**Rhizobium favelukesii purL, Phosphoribosylformylglycinamidine synthase subunit PurL**

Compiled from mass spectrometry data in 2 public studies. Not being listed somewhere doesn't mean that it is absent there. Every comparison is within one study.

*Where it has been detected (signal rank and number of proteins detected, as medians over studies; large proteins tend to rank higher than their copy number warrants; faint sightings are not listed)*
  cultured cells; #670 of 3300 (1 study)

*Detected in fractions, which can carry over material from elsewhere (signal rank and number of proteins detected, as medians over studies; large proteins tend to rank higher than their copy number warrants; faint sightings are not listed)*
  cultured cells, cytosol; #91 of 1800 (1 study)
  cultured cells, membranes; #170 of 2800 (1 study)